Pseudomonas aeruginosa Probable hemin degrading factor (PA4709) [Q9HV89]

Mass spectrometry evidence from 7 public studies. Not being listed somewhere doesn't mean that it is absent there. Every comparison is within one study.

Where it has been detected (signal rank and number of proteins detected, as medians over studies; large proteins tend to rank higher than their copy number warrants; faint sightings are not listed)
• cultured cells [rank 1200 of 2200 (5 studies, 360 to 2300)]
• cultured cells (Pseudomonas aeruginosa with Pseudomonas phage phiKZ) [rank 1400 of 2700 (1 study)]
• intracellular in epithelial cells (Pseudomonas aeruginosa with Homo sapiens) [rank 2500 of 4200 (1 study)]

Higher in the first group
• hydrogen peroxide (2 h) vs untreated 2 h control [Pseudomonas aeruginosa clinical isolate LESB58 grown in cation-adjusted Mueller-Hinton broth]: 53x (n=4)